== PRKCH, Protein kinase C eta type, Homo sapiens [P24723] ==

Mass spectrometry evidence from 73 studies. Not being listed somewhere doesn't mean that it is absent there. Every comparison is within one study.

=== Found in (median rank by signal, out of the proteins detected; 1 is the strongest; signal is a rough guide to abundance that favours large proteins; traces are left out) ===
CD4+ CAR-T cells | rank 840 of 5100 (1 study)
Huh7 cells (Homo sapiens with Dengue virus) | rank 830 of 1800 (1 study)
thymus | rank 1100 of 3100 (1 study)
naive T cells | rank 1500 of 5400 (1 study)
Huh7 cells (Homo sapiens with Poliovirus) | rank 900 of 1800 (1 study)
Huh7 cells (Homo sapiens with Zika virus) | rank 960 of 1800 (1 study)
CD4+ T cells | rank 2000 of 7700 (3 studies, 1700 to 2900)
NCI-H660 cells | rank 2300 of 9500 (1 study)
conventional CD4+ T cells | rank 1300 of 3000 (1 study)
memory T cells | rank 1800 of 5500 (1 study)
intermediate monocytes | rank 1600 of 4100 (1 study)
CD3+ T cells | rank 1400 of 3100 (1 study)
placenta barrier model | rank 2200 of 7000 (1 study)
regulatory T cells | rank 1500 of 3100 (1 study)
CD8+ CAR-T cells | rank 2200 of 6400 (1 study)
umbilical cord blood | rank 1300 of 2200 (1 study)
CD4+CCR6+ T cells | rank 2000 of 5000 (1 study)
Jurkat cells | rank 2400 of 6700 (10 studies, middle half 1900 to 3200)
OPM-2 cells | rank 2700 of 8100 (1 study)
cardiac endothelial cells | rank 2900 of 8400 (1 study)
blood outgrowth endothelial cells | rank 2900 of 8300 (1 study)
ovary | rank 1600 of 2300 (1 study)
peripheral blood mononuclear cells | rank 2600 of 6300 (3 studies, 2600 to 3100)
LP-1 cells | rank 3000 of 8100 (1 study)
liver endothelial cells | rank 3100 of 8400 (1 study)
induced regulatory T cells | rank 2000 of 3500 (1 study)
CD8+ T cells | rank 1800 of 2600 (1 study)
umbilical vein endothelial cells | rank 2800 of 6200 (2 studies, 2300 to 3200)
dermal microvascular endothelial cells | rank 2900 of 6500 (1 study)
internal thoracic artery endothelial cells | rank 2000 of 3000 (1 study)
activated CD4+ T cells | rank 2200 of 3400 (1 study)
brain endothelial cells | rank 3500 of 8500 (1 study)
MV4-11 cells | rank 3300 of 7400 (1 study)
lung endothelial cells | rank 3500 of 8500 (1 study)
iPSC-derived endothelial cells | rank 3200 of 6700 (1 study)
kidney endothelial cells | rank 3600 of 8500 (1 study)
T cells | rank 2500 of 4000 (5 studies, 2000 to 2700)
foreskin fibroblasts | rank 3800 of 8800 (1 study)
MOLT-4 cells | rank 3000 of 5600 (2 studies, 2600 to 3400)
aortic endothelial cells | rank 3800 of 8600 (1 study)
temporal lobe | rank 2500 of 3800 (1 study)
embryoid bodies | rank 4200 of 8900 (1 study)
T-ALL cells | rank 3800 of 7500 (1 study)
HUVEC | rank 3600 of 6500 (3 studies, 2700 to 4000)
peripheral blood leukemia cells | rank 3400 of 5800 (1 study)
endothelial colony forming cells | rank 4100 of 8300 (1 study)
liver sinusoidal endothelial cells | rank 3800 of 6800 (1 study)
AML blasts | rank 3400 of 5000 (1 study)
brain microvascular endothelial cells | rank 3500 of 5300 (1 study)
SK-N-BE(2) cells | rank 4400 of 7600 (1 study)
MCF7 cells | rank 4600 of 8300 (1 study)
Flp-In T-REx 293 cells | rank 4700 of 8300 (1 study)
KBM-7 cells | rank 4500 of 7500 (1 study)
embryonic stem cells | rank 5000 of 8900 (1 study)
LNCaP cells | rank 5000 of 8800 (1 study)
BT-20 cells | rank 4900 of 8100 (1 study)
HEK293 cells | rank 4800 of 7700 (3 studies, 2900 to 5500)
U-87 MG cells | rank 4700 of 7400 (1 study)
U2OS cells | rank 4500 of 6400 (1 study)
PC-3 cells | rank 5300 of 8300 (2 studies, 5000 to 5600)
skin organoid epidermis | rank 4900 of 7100 (1 study)
head and neck squamous cell carcinoma tumor | rank 5600 of 9200 (1 study)
lymphoma cell lines | rank 5700 of 9100 (1 study)
T-REx-293 cells | rank 5800 of 8900 (1 study)
HEK293 Flp-In cells | rank 5800 of 8400 (1 study)

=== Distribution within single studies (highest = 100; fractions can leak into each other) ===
LCC2 cells 100, MCF7 cells 91, SK-BR-3 cells 87, HCC1954 cells 83, down to HCC1187 cells 22
MCF7 cells 100, T47D cells 92, HCC1419 cells 64, HCC1143 cells 60, down to CAL-51 cells 28
SUM185PE cells 100, MDA-MB-231 cells 63, MDA-MB-453 cells 46, HCC1937 cells 45, down to HCC2157 cells 40
Kupffer cells 100, liver sinusoidal endothelial cells 36
foreskin fibroblasts 100, embryoid bodies 81, embryonic stem cells 53
TALL-104 cells 100, HPB-ALL cells 99, ALL-SIL cells 82, DND-41 cells 81, down to Kasumi-9 cells 10
Jurkat cells 100, SK-N-AS cells 25, HEK293T cells 19, CAL-33 cells 12
Jurkat cells 100, U2OS cells 27, MCF7 cells 10, HepG2 cells 9, down to HEK293 cells 3

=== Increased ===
embryoid body differentiation vs undifferentiated stem cells [embryoid bodies differentiated from human HS980 embryonic stem cells vs human HS980 embryonic stem cells]: 1.5× (n=3)
poliovirus (3 h) vs mock [polysomes isolated from human Huh7 cells]: 2.6× (n=3)
LPS (24 h) vs unstimulated [human iPSC-derived macrophages (KOLF2 line) differentiated in culture]: 2× (n=3)
activation for 18 h vs unstimulated [human Jurkat T cells]: 1.7× (n=3)
long-term estrogen-deprived (LTED) cells in their own estrogen-free medium vs parental cells in normal medium [human MCF7 breast cancer cells]: quantified only in LTED (n=3)
PC3 prostate cancer cells vs benign RWPE-1 cells, both in MEM [human PC3 prostate cancer cells vs human RWPE-1 benign prostate epithelial cells]: quantified only in PC3 (n=3)
abrocitinib 4 weeks vs before treatment, lesional skin [skin tape strips from adults with moderate-to-severe atopic dermatitis, abrocitinib arm]: 1.7× (n=11)

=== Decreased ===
embryoid body differentiation vs undifferentiated stem cells [embryoid bodies differentiated from human H9 embryonic stem cells vs human H9 embryonic stem cells]: 1.3× (n=3)
doxycycline-induced SPG7 E409Q vs uninduced (DMSO) [human HEK cells with inducible His-tagged SPG7]: 1.7× (n=5)
day 1 vs day 0 of neuronal differentiation [H9 human embryonic stem cells differentiating into induced neurons by NGN2 induction]: 1.9× (n=2)
day 2 vs day 0 of neuronal differentiation [H9 human embryonic stem cells differentiating into induced neurons by NGN2 induction]: 3.3× (n=2)
day 4 vs day 0 of neuronal differentiation [H9 human embryonic stem cells differentiating into induced neurons by NGN2 induction]: 8.8× (n=2)
day 6 vs day 0 of neuronal differentiation [H9 human embryonic stem cells differentiating into induced neurons by NGN2 induction]: 14× (n=2); this study has 3 more such comparisons
compound T (48 h) vs DMSO [human LNCaP cells]: 1.9× (n=3)
differentiation for 10 days vs undifferentiated, wild type [human SH-SY5Y neuroblastoma cells]: 3.7× (n=3)
chronic vs acute stimulation at day 6 [in vitro stimulated primary human T cells]: 2.4× (n=3)
chronic vs acute stimulation at day 8 [in vitro stimulated primary human T cells]: 2.6× (n=3)

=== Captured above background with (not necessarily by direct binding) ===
EV RNA-tagged pull-down vs control, 3 h co-incubation [RNA-binding protein pull-downs from human Jurkat T cells co-incubated with EVs from RBE cells]: 7.5× (n=3)

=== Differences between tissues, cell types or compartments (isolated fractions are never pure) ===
foreskin fibroblasts vs HS980 embryonic stem cells [Homo sapiens]: 1.9× higher (n=3)
HUVECs vs iPSCs [Homo sapiens]: 8.5× higher (n=3)
30,000 g pellet vs 10,000 g pellet [extracellular vesicles from conditioned medium of human Jurkat cells]: 1.8× higher (n=3)
100,000 g pellet vs 10,000 g pellet [extracellular vesicles from conditioned medium of human Jurkat cells]: 3.3× higher (n=3)

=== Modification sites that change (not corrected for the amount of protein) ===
S675 phosphorylation (P24723): activation for 6 h vs unstimulated [human Jurkat T cells]: 2.1× lower (n=3)
S675 phosphorylation (P24723): activation for 18 h vs unstimulated [human Jurkat T cells]: 1.9× higher (n=3)